== DTNBP1 (Dysbindin) in Homo sapiens ==

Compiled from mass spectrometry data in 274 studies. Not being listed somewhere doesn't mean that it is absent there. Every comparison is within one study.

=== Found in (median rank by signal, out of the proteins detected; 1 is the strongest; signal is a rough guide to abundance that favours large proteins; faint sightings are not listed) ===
  blastocyst | rank 1800 of 5800 (1 study)
  prostate tumor xenograft | rank 990 of 1500 (1 study)
  blood neutrophils | rank 2100 of 5000 (1 study)
  2-cell embryo | rank 2400 of 6100 (1 study)
  NCI-H929 cells | rank 2900 of 8500 (1 study)
  telencephalic organoids | rank 2400 of 5900 (1 study)
  induced neurons | rank 2600 of 6800 (2 studies, 1200 to 4000)
  cultured adipocytes | rank 2500 of 6000 (1 study)
  T-ALL cells | rank 2700 of 7500 (1 study)
  pelvis | rank 2400 of 5400 (1 study)
  cancer cell lines | rank 2800 of 7300 (1 study)
  T47D cells | rank 2400 of 4800 (1 study)
  dermal fibroblasts | rank 2800 of 6300 (2 studies, 1700 to 3800)
  pancreatic neuroendocrine neoplasm | rank 3000 of 7000 (1 study)
  OCI-Ly1 cells | rank 3200 of 7900 (1 study)
  neutrophils | rank 2200 of 3800 (2 studies, 1300 to 3100)
  Kasumi-1 cells | rank 2100 of 3000 (1 study)
  AsPC-1 cells | rank 3100 of 6700 (1 study)
  JJN-3 cells | rank 3500 of 8400 (1 study)
  tumor | rank 3000 of 6200 (1 study)
  pelvis bone marrow | rank 2900 of 5500 (1 study)
  valve interstitial cells | rank 3400 of 7600 (1 study)
  mobilized peripheral blood CD34+ cells | rank 3600 of 8300 (1 study)
  kidney tubules | rank 2800 of 5000 (1 study)
  renal proximal tubular epithelial cells (Homo sapiens with BK polyomavirus) | rank 3400 of 7500 (1 study)
  renal proximal tubular epithelial cells | rank 3400 of 7500 (1 study)
  iPSC-derived retinal pigment epithelium | rank 3500 of 7600 (1 study)
  SEM cells | rank 3600 of 8100 (1 study)
  kidney | rank 3200 of 6400 (1 study)
  foreskin fibroblasts | rank 3800 of 9000 (1 study)
  1321N1 cells | rank 4200 of 11000 (1 study)
  Flp-In 293 cells | rank 3500 of 7700 (1 study)
  H1299 cells | rank 3500 of 7500 (2 studies, 3400 to 3500)
  leukemic stem/progenitor cells | rank 3600 of 7800 (1 study)
  lymphoma cell lines | rank 3900 of 9100 (1 study)
  choroid plexus organoids | rank 3200 of 6300 (1 study)
  HEK293T cells (Homo sapiens with Severe acute respiratory syndrome coronavirus 2) | rank 3000 of 5200 (1 study)
  AML cells | rank 3100 of 5700 (1 study)
  patient-derived tumoroids | rank 3400 of 6600 (1 study)
  meibomian gland carcinoma cells | rank 2500 of 3800 (1 study)
  urothelial cells (Homo sapiens with BK polyomavirus) | rank 3600 of 7500 (1 study)
  LS1034 cells | rank 3700 of 7900 (1 study)
  urothelial cells | rank 3600 of 7500 (1 study)
  SK-N-BE(2) cells | rank 3700 of 7600 (1 study)
  MCF7 and T47D cells | rank 3700 of 7400 (1 study)
  LS180 cells | rank 4400 of 11000 (1 study)
  peripheral blood mononuclear cells | rank 3300 of 6100 (4 studies, 3200 to 3700)
  vertebra | rank 3200 of 5700 (1 study)
  22Rv1 cells | rank 3600 of 7000 (2 studies, 2100 to 5100)
  GP2d cells | rank 3500 of 6700 (1 study)
  U937 cells | rank 3100 of 5400 (2 studies, 2100 to 4200)
  THP-1 macrophages | rank 3200 of 5500 (1 study)
  skin organoid epidermis | rank 3600 of 7100 (1 study)
  monocyte-derived macrophages | rank 3300 of 5700 (2 studies, 3100 to 3600)
  MRC-5 cells | rank 3400 of 5900 (1 study)
  MM.1S cells | rank 3700 of 7000 (3 studies, 3500 to 5100)
  LM2 cells | rank 3800 of 7400 (1 study)
  HFFF-TERT fibroblasts (Homo sapiens with Human betaherpesvirus 5) | rank 3900 of 7800 (1 study)
  BT-474 cells | rank 3800 of 7300 (2 studies, 2900 to 4700)
  MDA-MB-468 cells | rank 4700 of 11000 (1 study)
  induced hepatocytes | rank 3400 of 5900 (1 study)
  K562 cells | rank 3800 of 7100 (13 studies, middle half 3200 to 4400)
  kidney tubulointerstitium | rank 3700 of 6800 (1 study)
  Ewing sarcoma cells | rank 3900 of 7300 (1 study)
  Ishikawa cells | rank 3700 of 6800 (1 study)
  colorectal cancer organoids | rank 3600 of 6300 (2 studies)
  HFFF2 cells | rank 3700 of 6700 (1 study)
  dermal microvascular endothelial cells | rank 3700 of 6700 (2 studies, 3300 to 4100)
  lung | rank 4500 of 9800 (2 studies)
  MRC-5 cells (Homo sapiens with Simian adenovirus Y25 with Severe acute respiratory syndrome coronavirus 2) | rank 3500 of 5900 (1 study)
  colorectal adenoma | rank 3600 of 6300 (2 studies, 3200 to 4100)
  stem cell-derived islets | rank 3100 of 4700 (1 study)
  breast tumor | rank 3500 of 5800 (2 studies, 3000 to 4000)
  BT-549 cells | rank 3600 of 6100 (2 studies, 3000 to 4300)
  IMR-90 cells | rank 4000 of 7500 (1 study)
  H441 cells | rank 4100 of 7700 (2 studies, 3900 to 4300)
  SK-MEL-28 cells | rank 4800 of 11000 (1 study)
  HEK293T cells | rank 4000 of 7200 (18 studies, middle half 3100 to 4500)
  synovial fibroblasts | rank 3600 of 6000 (1 study)
  CD4+CCR6- T cells | rank 3300 of 5000 (1 study)
  embryonic stem cells | rank 4500 of 9000 (3 studies, 4200 to 5200)
  embryoid bodies | rank 4500 of 9000 (1 study)
  iPSC-derived midbrain progenitor cells | rank 3900 of 6700 (1 study)
  ovarian clear cell carcinoma cells | rank 3700 of 6100 (1 study)
  prostate cancer cells | rank 4400 of 8400 (2 studies, 3700 to 5000)
  MD55A3 cells | rank 4200 of 7700 (1 study)
  mesangial cells | rank 4000 of 6800 (1 study)
  SW1463 cells | rank 4500 of 8600 (1 study)
  articular chondrocytes | rank 4100 of 7200 (1 study)
  colon cancer cells | rank 3800 of 6100 (1 study)
  exocrine pancreas | rank 4000 of 6700 (1 study)
  iPSC-derived macrophages | rank 4100 of 7200 (2 studies, 3100 to 5200)
  H460 cells | rank 3900 of 6500 (1 study)
  MCF-7 cells | rank 4200 of 7400 (11 studies, middle half 2900 to 4600)
  RC-K8 cells | rank 4300 of 7800 (1 study)
  endothelial colony forming cells | rank 4400 of 8300 (1 study)
  kidney cortex | rank 3800 of 6200 (1 study)
  microglia | rank 4100 of 7200 (1 study)
  Caco-2 cells | rank 4100 of 7100 (2 studies, 3900 to 4300)
  LNCaP cells | rank 4300 of 7700 (2 studies, 3000 to 5600)
  ovarian tumor | rank 4600 of 8900 (1 study)
  osteoblasts | rank 4100 of 7100 (1 study)
  293T cells (Homo sapiens with Severe acute respiratory syndrome coronavirus 2) | rank 4300 of 7600 (1 study)
  JeKo-1 cells | rank 3600 of 5500 (1 study)
  293T cells | rank 4300 of 7600 (1 study)
  Panc-1 cells | rank 4000 of 6600 (5 studies, 2700 to 4800)
  MV4-11 cells | rank 4300 of 7400 (3 studies, 3400 to 4700)
  synovial membrane | rank 4200 of 7000 (1 study)
  cardiac endothelial cells | rank 4600 of 8400 (1 study)
  Mono-Mac-6 cells | rank 3900 of 6000 (1 study)
  A431 cells | rank 4500 of 7900 (1 study)
  Jurkat cells | rank 4300 of 7500 (8 studies, middle half 3800 to 4900)
  aortic endothelial cells | rank 4700 of 8600 (1 study)
  HEK293 cells | rank 4400 of 7700 (17 studies, middle half 2800 to 4600)
  HFFF-TERT fibroblasts (Homo sapiens with human cytomegalovirus) | rank 3800 of 5800 (1 study)
  bone marrow plasma cells | rank 3900 of 5900 (1 study)
  Caco-2 cells (Homo sapiens with Severe acute respiratory syndrome coronavirus 2) | rank 4300 of 7400 (1 study)
  MDA-MB-231 cells | rank 4100 of 6400 (7 studies, 2900 to 5100)
  HCT116 cells | rank 4400 of 7600 (6 studies, 3400 to 5500)
  TEX cells | rank 4200 of 6800 (1 study)
  DAOY cells | rank 4200 of 7000 (1 study)
  ARPE-19 cells | rank 4600 of 8300 (1 study)
  lung endothelial cells | rank 4700 of 8500 (1 study)
  blood outgrowth endothelial cells | rank 4700 of 8300 (1 study)
  kidney endothelial cells | rank 4700 of 8500 (1 study)
  induced pluripotent stem cells | rank 4500 of 7800 (5 studies, 1200 to 6400)
  melanoma | rank 4400 of 7400 (2 studies, 3700 to 5100)
  head and neck squamous cell carcinoma tumor | rank 4900 of 9200 (1 study)
  A549 cells | rank 4600 of 8000 (9 studies, middle half 3900 to 5200)
  iPSC-derived astrocytes (Homo sapiens with JC polyomavirus) | rank 4500 of 7600 (1 study)
  OV81.2 cells | rank 4400 of 7200 (1 study)
  NCI-H1975 cells | rank 4600 of 7900 (1 study)
  SUM159PT cells | rank 4200 of 6400 (1 study)
  brain endothelial cells | rank 4800 of 8500 (1 study)
  DLD-1 cells | rank 5100 of 9300 (2 studies, 5000 to 5100)
  MEL202 R625G-DEG cells | rank 4700 of 7900 (1 study)
  liver endothelial cells | rank 4800 of 8400 (1 study)
  NCI-H1568 cells | rank 4400 of 7200 (1 study)
  RKO cells | rank 4500 of 7300 (1 study)
  LPS141 cells | rank 4800 of 8200 (1 study)
  hESC-derived organoids | rank 4500 of 7200 (1 study)
  hTERT RPE-1 cells | rank 4700 of 7800 (2 studies, 4200 to 5100)
  pancreatic islets | rank 4400 of 6900 (1 study)
  A2780 cells | rank 4500 of 7300 (1 study)
  NB1 cells | rank 4800 of 8300 (2 studies, 4600 to 5100)
  SH-SY5Y cells | rank 5100 of 9400 (5 studies, 4900 to 5900)
  Merkel cell carcinoma xenograft tumor (Homo sapiens with Mus musculus) | rank 5500 of 11000 (1 study)
  fibroblasts (Homo sapiens with Murine respirovirus) | rank 4500 of 7300 (1 study)
  MCF10A cells | rank 4800 of 8300 (2 studies, 4300 to 5400)
  SNU-C5 cells | rank 4800 of 8000 (1 study)
  KG-1a cells | rank 4100 of 6000 (1 study)
  pancreatic cancer cells | rank 4200 of 6300 (1 study)
  Ramos cells | rank 4400 of 6700 (2 studies, 4300 to 4500)
  osteosarcoma cells | rank 4500 of 7100 (1 study)
  fibroblasts | rank 4600 of 7300 (1 study)
  SK-MEL-147 cells | rank 4800 of 8000 (1 study)
  HFFF2 cells (Homo sapiens with Human betaherpesvirus 5) | rank 4400 of 6800 (1 study)
  adrenal gland | rank 4300 of 6300 (1 study)
  giant cell tumor of bone cells | rank 4500 of 7000 (1 study)
  SNU-C5 cells (Homo sapiens with Escherichia coli) | rank 5100 of 9100 (1 study)
  OVCAR-8 cells | rank 4400 of 6600 (1 study)
  PC-3 cells | rank 4700 of 7500 (3 studies, 2000 to 5200)
  SK-MEL-2 cells | rank 4800 of 8000 (1 study)
  glioblastoma cells | rank 4600 of 7200 (3 studies, 4400 to 6600)
  DU145 cells | rank 4200 of 6000 (1 study)
  HUVEC | rank 5100 of 8900 (2 studies, 4800 to 5500)
  NCI-H660 cells | rank 5300 of 9500 (1 study)
  kidney tubular epithelial cells | rank 5200 of 9200 (1 study)
  MOLT-4 cells | rank 4300 of 6100 (1 study)
  U-87 MG cells | rank 4900 of 7900 (2 studies, 4800 to 5000)
  OPM-2 cells | rank 4900 of 8100 (1 study)
  CD34+ hematopoietic stem/progenitor cells | rank 4600 of 7000 (1 study)
  HAP1 cells | rank 4900 of 8100 (4 studies, 4300 to 5500)
  NALM-6 cells | rank 5000 of 8100 (1 study)
  HepG2 cells | rank 5000 of 8000 (4 studies, 2900 to 5400)
  U1 cells (Homo sapiens with Human immunodeficiency virus 1) | rank 4500 of 6400 (1 study)
  NCI-H2030 cells | rank 5000 of 7900 (1 study)
  colorectal tumor | rank 5600 of 10000 (1 study)
  K029A cells | rank 4600 of 6600 (1 study)
  cholangiocytes | rank 4900 of 7500 (1 study)
  THP-1 cells | rank 4800 of 7100 (1 study)
  T-REx-293 cells | rank 5400 of 8900 (1 study)
  MEG-01 cells | rank 4900 of 7400 (1 study)
  colon organoids | rank 4900 of 7500 (1 study)
  HMC3 cells | rank 5200 of 8100 (2 studies, 4900 to 5500)
  mammary xenograft tumor (Homo sapiens with Mus musculus) | rank 5300 of 8300 (1 study)
  MIA PaCa-2 cells | rank 5000 of 7400 (2 studies, 4100 to 5900)
  prostate cancer organoids | rank 4900 of 7100 (1 study)
  WM239A cells | rank 4900 of 7100 (1 study)
  SW620 cells | rank 5200 of 7900 (1 study)
  Calu-3 cells (Homo sapiens with Severe acute respiratory syndrome coronavirus 2) | rank 5100 of 7400 (1 study)
  HMy2.C1R cells | rank 5200 of 7700 (1 study)
  HT-1080 cells | rank 5500 of 8900 (1 study)
  LP-1 cells | rank 5300 of 8100 (1 study)
  Flp-In T-REx 293 cells | rank 5400 of 8300 (1 study)
  mesenchymal stem cells | rank 5200 of 7500 (1 study)
  U2OS cells | rank 5600 of 8700 (3 studies, 4800 to 5800)
  SW480 cells | rank 5500 of 8500 (3 studies, 3600 to 6100)
  iPSC-derived cardiomyocytes | rank 6300 of 11000 (1 study)
  Huh7 cells (Homo sapiens with Severe acute respiratory syndrome coronavirus 2) | rank 5300 of 7600 (1 study)
  HEK293 Flp-In cells | rank 5600 of 8400 (1 study)
  TT cells | rank 5500 of 8100 (1 study)
  iPSC-derived neural cells | rank 5600 of 8300 (1 study)
  medulloblastoma | rank 5600 of 8200 (1 study)
  medulloblastoma tumor | rank 5700 of 8300 (1 study)
  Huh7 cells | rank 6300 of 9800 (3 studies, 5300 to 6600)
  PSN1 cells | rank 6000 of 8900 (1 study)

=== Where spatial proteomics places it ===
  cytosol, including cytoskeleton | HCC827 cells, NCI-H322 cells
  cytosol | SGBS adipocytes, SGBS preadipocytes, iNeurons

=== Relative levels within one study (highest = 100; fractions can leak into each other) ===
  haematopoietic and lymphoid cancer cell lines 100, large intestine cancer cell lines 58, stomach cancer cell lines 54, autonomic ganglia cancer cell lines 48, down to upper aerodigestive tract cancer cell lines 24
  COG-LL-394h cells 100, COG-LL-355h cells 88, COG-LL-402h cells 77, MHH-CALL-4 cells 74, down to 697 cells 42
  pelvis 100, vertebra 70, skull 49
  PLC/PRF/5 cells 100, Hep3B cells 19, PH5CH hepatocytes 16, HLE cells 16, down to Huh7 cells 5
  K562 cells 100, MCF7 cells 60, A431 cells 51, NCI-H1975 cells 47, down to BLM cells 20
  AsPC-1 cells 100, PANC-1 cells 57, Panc 10.05 cells 40, MIA PaCa-2 cells 35, down to SW1990 cells 5
  PLC/PRF/5 cells 100, PH5CH-LTm cells 24, PH5CM-LTb1 cells 20, Hep3B cells 19, down to Huh7 cells 5

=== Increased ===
  SARS-CoV-2 infection (24 h) vs mock [human Calu-3 cells]: 1.6× (n=3)
  embryoid bodies vs iPSCs [embryoid bodies differentiated from human hi12 iPSCs vs human hi12 induced pluripotent stem cells]: 1.4× (n=3)
  serum starvation (0.01% FBS, 1 day) vs complete medium [proliferative early-passage human IMR90 lung fibroblasts]: 1.5× (n=3)
  induced hepatocytes vs iPSCs, both control [induced hepatocytes differentiated from human iPSCs in culture vs human induced pluripotent stem cells]: quantified only in iHep control (n=5)
  day 4 vs day 0 of neuronal differentiation [H9 human embryonic stem cells differentiating into induced neurons by NGN2 induction]: 1.5× (n=2)
  day 6 vs day 0 of neuronal differentiation [H9 human embryonic stem cells differentiating into induced neurons by NGN2 induction]: 1.6× (n=2)
  day 8 vs day 0 of neuronal differentiation [H9 human embryonic stem cells differentiating into induced neurons by NGN2 induction]: 1.9× (n=2)
  day 10 vs day 0 of neuronal differentiation [H9 human embryonic stem cells differentiating into induced neurons by NGN2 induction]: 1.8× (n=2)
  day 12 vs day 0 of neuronal differentiation [H9 human embryonic stem cells differentiating into induced neurons by NGN2 induction]: 1.8× (n=2)
  day 17 of differentiation vs day 0 [human induced pluripotent stem cells differentiated into keratinocytes in culture]: 1.7× (n=5)
  hepatocellular carcinoma tumor vs adjacent non-tumor tissue [liver tissue from patients with hepatocellular carcinoma]: 1.8× (n=124)
  STARD7 shRNA knockdown vs control shRNA [human MCF7 breast cancer cells]: 1.5× (n=3)
  diclofenac (6 h) vs untreated [primary human hepatocytes in culture]: 1.5× (n=3)
  10 µM TBBPA vs DMSO (8 days) [in vitro differentiated human SGBS adipocytes]: 2.3× (n=4)
  10 µM TBBPS vs DMSO (8 days) [in vitro differentiated human SGBS adipocytes]: 1.7× (n=4)
  10 µM TCBPA vs DMSO (8 days) [in vitro differentiated human SGBS adipocytes]: 1.6× (n=4)
  differentiation for 10 days vs undifferentiated, wild type [human SH-SY5Y neuroblastoma cells]: 1.6× (n=3)

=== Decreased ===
  EBV infection (4 days) vs uninfected [primary B cells isolated from human peripheral blood and cultured]: 1.8× (n=3)
  EBV infection (7 days) vs uninfected [primary B cells isolated from human peripheral blood and cultured]: 1.8× (n=3)
  EBV infection (14 days) vs uninfected [primary B cells isolated from human peripheral blood and cultured]: 1.8× (n=3)
  EBV infection (28 days) vs uninfected [primary B cells isolated from human peripheral blood and cultured]: 1.9× (n=3)
  doxycycline-induced EWSR1-FLI1 knockdown vs untreated [human CHLA-10 Ewing sarcoma cells with doxycycline-inducible EWSR1-FLI1 shRNA]: 1.7× (n=3)
  14 days of differentiation (PBS) vs undifferentiated [human neural stem cells differentiated in culture for 14 days vs human neural stem cells in culture]: quantified only in undifferentiated (n=3)
  iPSC 201B7 vs parental dermal fibroblasts [human induced pluripotent stem cells 201B7 vs human dermal fibroblasts HDF1388 in culture]: 2.8× (n=3)
  chronic BRAF-inhibitor resistant vs parental, both DMSO-treated [human K029A melanoma cells]: 1.5× (n=3)
  day 18 vs day 0 of neuronal induction, 3D culture [human ReNcell neural stem cells differentiated into neurons]: 1.5× (n=2)
  2 days after wounding vs 1 day after wounding [full-thickness skin biopsies from leg wounds of healthy older adults]: 2.1× (n=14)
  7 days after wounding vs 1 day after wounding [full-thickness skin biopsies from leg wounds of healthy older adults]: 1.9× (n=14)
  VZV infection (48 h) vs uninfected [human SK-N-BE2 neuroblastoma cells]: 2.2× (n=12)
  DON plus prostratin vs untreated [human U1 promonocytic cells latently infected with HIV-1]: 1.3× (n=3)

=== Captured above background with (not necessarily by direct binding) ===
  CLN3-HA pull-down in complete medium vs control pull-down [anti-HA immunoprecipitates from human ARPE19 cells with doxycycline-inducible CLN3-HA]: quantified only in CLN3 basal (n=3)
  CLN3-HA pull-down under starvation vs control pull-down [anti-HA immunoprecipitates from human ARPE19 cells with doxycycline-inducible CLN3-HA]: quantified only in CLN3 starved (n=3)

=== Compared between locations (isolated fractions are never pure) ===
  nucleus vs cytosol, resting cells [Homo sapiens CD4+ T cells]: 3.4× lower (n=3)
  membrane/organelle fraction vs cytosol, resting cells [Homo sapiens CD4+ T cells]: 1.8× lower (n=3)
  foreskin fibroblasts vs H9 embryonic stem cells [Homo sapiens]: 1.4× higher (n=3)
  nuclear fraction vs cytoplasmic fraction [Homo sapiens HEK293F cells]: 3.5× lower (n=4)
  HepG2 cells vs PH5CH hepatocytes [Homo sapiens]: 1.6× lower (n=3)
  skull vs pelvis [Homo sapiens]: 2.1× lower (n=15)

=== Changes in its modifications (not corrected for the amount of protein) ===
  S11 phosphorylation (Q96EV8): 30 min anti-IgM stimulation vs unstimulated, both with DMSO solvent [human BL-2 Burkitt lymphoma cells]: 2.6× higher (n=2)
  S11 phosphorylation (Q96EV8): 10% serum (10 min) vs untreated [human BT-474 cells]: 2× higher (n=4)
  S11 phosphorylation (Q96EV8): 10% serum (10 min) vs untreated [human cardiac myocytes (HCM) in culture]: 2.8× higher (n=4)
  S11 phosphorylation (Q96EV8): 10% serum (10 min) vs untreated [human DLD-1 cells]: 15× higher (n=4)
  S11 phosphorylation (Q96EV8): 10% serum (10 min) vs untreated [human HaCaT cells]: 16× higher (n=4)
  S11 phosphorylation (Q96EV8): 10% serum (10 min) vs untreated [human HepG2 cells]: 4.7× higher (n=4)
  S11 phosphorylation (Q96EV8): 10% serum (10 min) vs untreated [human MIA PaCa-2 cells]: 3.2× higher (n=4)
  S11 phosphorylation (Q96EV8): 10% serum (10 min) vs untreated [human ML-1 cells]: 9.5× higher (n=4)
  S11 phosphorylation (Q96EV8): USP7 inhibitor (2 h) vs untreated [human retinal pigment epithelial cells]: 1.7× higher (n=3)
  S11 phosphorylation (Q96EV8): okadaic acid vs untreated [human retinal pigment epithelial cells]: 7.1× higher (n=3)
  S11 phosphorylation (Q96EV8): SCF (8 min) vs untreated [human skin-derived mast cells cultured from skin]: quantified only in SCF 8 min (n=3)
  S11 phosphorylation (Q96EV8): trametinib (1 µM, 2 h) vs DMSO [human WM239a melanoma cells stably expressing BRAF V600E]: 8.5× lower (n=4)
  S316 phosphorylation (Q96EV8): cisplatin for 24 h vs untreated, V5 control cells [human OVCAR5 ovarian cancer cells]: 4.4× higher (n=4)
  S316 phosphorylation (Q96EV8): cisplatin for 24 h vs untreated, V5-CT45 cells [human OVCAR5 ovarian cancer cells]: 6.4× higher (n=4)
  S316 and/or S321 phosphorylation (Q96EV8): USP7 inhibitor (2 h) vs untreated [human retinal pigment epithelial cells]: 1.4× lower (n=3)
  S316 and/or S321 phosphorylation (Q96EV8): USP7 inhibitor (4 h) vs untreated [human retinal pigment epithelial cells]: 1.4× lower (n=2)
  S316 and/or S321 phosphorylation (Q96EV8): okadaic acid vs untreated [human retinal pigment epithelial cells]: 1.4× lower (n=3)
  S321 phosphorylation (Q96EV8): cisplatin for 24 h vs untreated, V5 control cells [human OVCAR5 ovarian cancer cells]: 3.9× higher (n=4)
  S321 phosphorylation (Q96EV8): cisplatin for 24 h vs untreated, V5-CT45 cells [human OVCAR5 ovarian cancer cells]: 5.5× higher (n=4)
  S349 phosphorylation (Q96EV8): okadaic acid vs untreated [human retinal pigment epithelial cells]: 1.4× lower (n=3)